Homo sapiens Piwi-like protein 1 (PIWIL1)

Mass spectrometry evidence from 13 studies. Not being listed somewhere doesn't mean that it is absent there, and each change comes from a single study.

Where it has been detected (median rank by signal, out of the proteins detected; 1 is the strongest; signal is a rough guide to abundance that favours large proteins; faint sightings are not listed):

* testis | rank 400 of 3900 (2 studies, 260 to 540)
* SNU-C5 cells (Homo sapiens with Escherichia coli) | rank 2100 of 9100 (1 study)
* SNU-C5 cells | rank 2100 of 8000 (1 study)
* oocytes | rank 1100 of 1900 (1 study)
* KM12L4a cells | rank 2400 of 5600 (1 study)
* KM12 cells | rank 2700 of 6700 (1 study)
* sperm | rank 2700 of 5000 (3 studies, 1900 to 3300)
* KM12SM cells | rank 3900 of 6700 (1 study)
* GP2d cells | rank 4200 of 6200 (1 study)
* KM12C cells | rank 4700 of 6800 (1 study)

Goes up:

* doxycycline-induced EWSR1-FLI1 knockdown vs untreated, in human CHLA-10 Ewing sarcoma cells with doxycycline-inducible EWSR1-FLI1 shRNA: 2.1x (n=3)
* chloroquine vs untreated, in small extracellular vesicles from human triple-negative breast cancer cells: 3.9x (n=3)
* chloroquine vs untreated, both in MAP1LC3B knockout, in small extracellular vesicles from human triple-negative breast cancer cells: 3.4x (n=2)

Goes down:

* Sertoli cell only syndrome vs obstructive azoospermia with normal spermatogenesis, in formalin-fixed paraffin-embedded testis biopsies from men with azoospermia: 1.6x (n=9)